## Kdm5 – Lysine-specific demethylase 5, Drosophila melanogaster [Q9VMJ7]

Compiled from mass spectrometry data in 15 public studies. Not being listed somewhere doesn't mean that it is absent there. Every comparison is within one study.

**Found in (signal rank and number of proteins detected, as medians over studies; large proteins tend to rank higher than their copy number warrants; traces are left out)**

S2R+ cells  #930 of 4200 (1 study)
prepupa  #2000 of 6900 (1 study)
preblastoderm embryo extract  #1400 of 2500 (1 study)
larva  #2300 of 5100 (2 studies, 2200 to 2300)
head  #2600 of 5300 (3 studies, 2200 to 2700)
testis  #3600 of 5700 (1 study)

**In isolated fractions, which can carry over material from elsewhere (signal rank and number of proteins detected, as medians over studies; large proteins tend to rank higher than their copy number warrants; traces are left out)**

embryo, nuclear matrix  #300 of 1300 (1 study)
embryo, nucleus  #720 of 3600 (1 study)
Kc167 cells, nucleus  #760 of 3600 (1 study)

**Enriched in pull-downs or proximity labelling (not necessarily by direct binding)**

anti-FLAG pull-downs from nuclear extracts of Drosophila melanogaster early embryos | FLAG-HA-dSetDB1 pull-down vs control pull-down | 2.4-fold (n=3)
anti-FLAG pull-downs from nuclear extracts of Drosophila melanogaster early embryos | catalytic-dead FLAG-HA-dSetDB1 pull-down vs control pull-down | 2.9-fold (n=3)
oligo-dT polyA+ RNA pull-downs from Drosophila S2 cells | formaldehyde crosslinked vs non-crosslinked | 6.5-fold (n=3)
anti-GFP pull-downs from Drosophila S2 cells vs anti-GFP pull-downs from Drosophila S2 cells expressing GFP | detour:GFP pull-down vs GFP alone | quantified only in detour:GFP (n=3)
nuclear extracts of Drosophila S2 cells | hangover-FLAG anti-FLAG IP vs untagged control anti-FLAG IP | 33-fold (n=3)